**SNRPD2 (Small nuclear ribonucleoprotein Sm D2) in Cricetulus griseus**

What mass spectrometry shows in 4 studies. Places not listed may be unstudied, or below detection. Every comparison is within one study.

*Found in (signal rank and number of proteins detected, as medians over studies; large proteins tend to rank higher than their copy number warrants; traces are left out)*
  CHO-K1GS cells | #840 of 4700 (1 study)
  CHO-K1 cells | #910 of 4400 (3 studies, 850 to 1600)
  V79 cells | #800 of 2200 (1 study)